**Rattus norvegicus Mrps5, Small ribosomal subunit protein uS5m**

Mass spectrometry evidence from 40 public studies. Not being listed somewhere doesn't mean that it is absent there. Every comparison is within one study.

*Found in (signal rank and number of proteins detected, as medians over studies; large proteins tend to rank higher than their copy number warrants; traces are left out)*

- atrial cardiomyocytes; rank 880 of 4400 (1 study)
- kidney tubules; rank 1300 of 5900 (1 study)
- left ventricle; rank 1400 of 5400 (1 study)
- right ventricle; rank 1400 of 5300 (1 study)
- R28 cells; rank 1400 of 4200 (1 study)
- heart; rank 1500 of 4400 (7 studies, 880 to 2400)
- right atrium; rank 1700 of 5700 (1 study)
- INS-1 cells; rank 1700 of 5000 (1 study)
- glomerulus; rank 2000 of 6200 (1 study)
- left atrium; rank 2000 of 5600 (1 study)
- kidney; rank 2300 of 7300 (3 studies, 2000 to 2500)
- RCS cells; rank 1600 of 3400 (1 study)
- primitive heart tube; rank 2500 of 7100 (1 study)
- cardiomyocytes; rank 2000 of 4200 (2 studies, 1900 to 2100)
- NR8383 cells; rank 2300 of 6000 (1 study)
- skeletal muscle; rank 1800 of 3400 (1 study)
- liver; rank 2100 of 4100 (4 studies, 1900 to 2700)
- bone marrow mesenchymal stromal cells; rank 2800 of 7300 (1 study)
- heart left ventricle; rank 1900 of 3400 (3 studies, 1800 to 2000)
- submandibular gland; rank 2300 of 4700 (1 study)
- frontal cortex; rank 2800 of 6700 (1 study)
- heart primordium; rank 2900 of 7200 (1 study)
- medial prefrontal cortex; rank 2300 of 4500 (1 study)
- testis; rank 2700 of 5600 (1 study)
- INS-1E cells; rank 3700 of 10000 (1 study)
- cultured neuronal cells; rank 3300 of 6300 (1 study)
- hippocampus; rank 3800 of 8000 (3 studies, 2800 to 4200)
- cortical neurons; rank 3000 of 4700 (1 study)
- neurointermediate lobe of pituitary; rank 4100 of 7400 (2 studies, 3300 to 4900)

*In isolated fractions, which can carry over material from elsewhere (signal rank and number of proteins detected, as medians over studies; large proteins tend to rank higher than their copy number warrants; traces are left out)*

- liver, microsomes; rank 1100 of 5400 (1 study)
- INS-1E cells, membranes; rank 1700 of 9300 (1 study)
- L6 myoblasts, membranes; rank 1600 of 6200 (1 study)

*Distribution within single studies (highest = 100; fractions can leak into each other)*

- left ventricle 100, right ventricle 86, right atrium 56, left atrium 41
- skeletal muscle 100, kidney 96, testis 60, lung 30
- fractions of INS-1E cells: membranes 100, nucleus 48, whole 35

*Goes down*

- neonatal rat ventricular myocytes in culture; Tbx18 transduction vs GFP transduction: 1.4x (n=5)

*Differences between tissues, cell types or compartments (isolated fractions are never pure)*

- Rattus norvegicus INS-1E cells; membrane fraction vs total lysate: 2.3x higher (n=3)
- Rattus norvegicus; tubules vs glomeruli, after ex vivo perifusion: 1.9x higher (n=3)
- heart tissue of rats; left atrium vs left ventricle: 2.1x lower (n=3)
- Rattus norvegicus; lung vs kidney: 3.2x lower (n=4)
- heart tissue of rats; right atrium vs right ventricle: 1.5x lower (n=3)
- Rattus norvegicus; testis vs kidney: 1.5x lower (n=4)